## CCT5, T-complex protein 1 subunit epsilon, Arabidopsis thaliana

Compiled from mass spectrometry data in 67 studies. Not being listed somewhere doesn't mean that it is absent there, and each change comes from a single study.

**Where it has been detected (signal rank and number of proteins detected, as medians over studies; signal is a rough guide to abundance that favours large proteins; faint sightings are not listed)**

  cultured cells  no. 260 of 3500 (3 studies, 200 to 420)
  cell suspension culture  no. 450 of 4800 (1 study)
  mature pollen  no. 430 of 3700 (1 study)
  root  no. 590 of 5700 (6 studies, 230 to 790)
  leaf epidermis (Arabidopsis thaliana with Fusarium graminearum)  no. 520 of 3600 (1 study)
  leaf epidermis  no. 590 of 3700 (1 study)
  embryo  no. 470 of 1900 (1 study)
  seedling  no. 720 of 3900 (20 studies, middle half 550 to 920)
  whole plant  no. 790 of 4600 (5 studies, 460 to 3600)
  shoot  no. 1000 of 4400 (5 studies, 670 to 1200)
  seed  no. 570 of 1400 (3 studies, 560 to 1000)
  leaf  no. 820 of 2600 (13 studies, middle half 750 to 1000)
  dry seed  no. 1000 of 2800 (1 study)
  leaf trichomes  no. 600 of 940 (1 study)
  rosette  no. 1100 of 3100 (4 studies, 510 to 1700)
  seedling (Arabidopsis thaliana with Actinacidiphila cocklensis)  no. 1100 of 2400 (1 study)
  seedling (Arabidopsis thaliana with Actinacidiphila bryophytorum)  no. 1100 of 2400 (1 study)

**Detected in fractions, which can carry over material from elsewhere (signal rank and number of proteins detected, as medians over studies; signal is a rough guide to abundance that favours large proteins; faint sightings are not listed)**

  cell suspension culture, soluble fraction  no. 280 of 6000 (1 study)
  cotyledon, soluble fraction  no. 290 of 1800 (1 study)
  inflorescence, nuclei-enriched extract  no. 490 of 3200 (1 study)
  cultured cells, clathrin-coated vesicles  no. 590 of 3400 (1 study)
  hypocotyl, cytosol  no. 440 of 1700 (1 study)
  seed, monosomes  no. 860 of 6300 (1 study)
  seed, polysomes  no. 870 of 5300 (1 study)

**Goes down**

  cold (5 °C, 7 days) at low light vs 20 °C at standard light, both with dexamethasone [leaves of hydroponically grown Arabidopsis thaliana plants carrying dexamethasone-inducible Agrobacterium ipt (DEX:IPT)]: 2.8×
  48 h vs 26 h after imbibition [seeds of Arabidopsis thaliana Col-0]: 3.4× (n=3)
  72 h vs 48 h after imbibition [seeds of Arabidopsis thaliana Col-0]: 3.2× (n=3)
  96 h white light vs 0 h (etiolated) [whole seedlings of Arabidopsis thaliana Col-0 grown 3 days in the dark]: 1.5× (n=3)

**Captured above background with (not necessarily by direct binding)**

  3HA-FBW2 pull-down vs Col-0 control [anti-HA immunoprecipitates from Arabidopsis thaliana seedlings]: quantified only in FBW2 bait (n=4)
  3HA-FBW2 pull-down in ago1-27 mutant vs Col-0 control [anti-HA immunoprecipitates from Arabidopsis thaliana seedlings]: quantified only in FBW2 in ago1-27 (n=4)
  SWP73B-YFP pull-down vs YFP-only control [anti-GFP pull-downs from three-week-old Arabidopsis thaliana plants]: 2.4× (n=6)